**LOC100277419 Protein DJ-1 homolog B, Zea mays**

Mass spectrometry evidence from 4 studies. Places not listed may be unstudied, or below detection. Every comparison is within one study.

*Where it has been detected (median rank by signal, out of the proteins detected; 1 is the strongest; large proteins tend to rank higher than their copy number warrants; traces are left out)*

  root  #1000 of 2200 (1 study)
  leaf  #920 of 1500 (2 studies, 690 to 1100)

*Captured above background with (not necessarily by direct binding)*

  FEA3-TurboID pull-down vs non-transgenic pull-down, in streptavidin pull-downs from shoot apices of maize plants treated with biotin vs streptavidin pull-downs from shoot apices of maize non-transgenic plants treated with biotin: quantified only in FEA3-Turbo (n=3)
  BAM1D-TurboID pull-down vs non-transgenic pull-down, in streptavidin pull-downs from shoot apices of maize plants treated with biotin vs streptavidin pull-downs from shoot apices of maize non-transgenic plants treated with biotin: quantified only in BAM1D-Turbo (n=3)